## Saccharomyces cerevisiae POR2, Non-selective voltage-gated ion channel 2 [P40478]

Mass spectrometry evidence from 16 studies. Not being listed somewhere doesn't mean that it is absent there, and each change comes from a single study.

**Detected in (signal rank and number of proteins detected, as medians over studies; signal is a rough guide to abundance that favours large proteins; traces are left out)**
  cultured cells: no. 1600 of 3800 (13 studies, middle half 1400 to 2100)

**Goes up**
  clarified lysate of Saccharomyces cerevisiae BY4742 cells from log-phase culture | desiccated and rehydrated soluble fraction vs total lysate | 1.7-fold (n=3)

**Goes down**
  mitochondria isolated from Saccharomyces cerevisiae YPH499 cells | 37 °C vs 23 °C in wild type | 8.6-fold (n=4)

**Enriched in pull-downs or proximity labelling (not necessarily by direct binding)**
  anti-FLAG pull-downs from Saccharomyces cerevisiae YPH499 cells | FLAG-Tom40(beta2-19) pull-down vs wild type with no FLAG-tagged bait | 10-fold (n=3)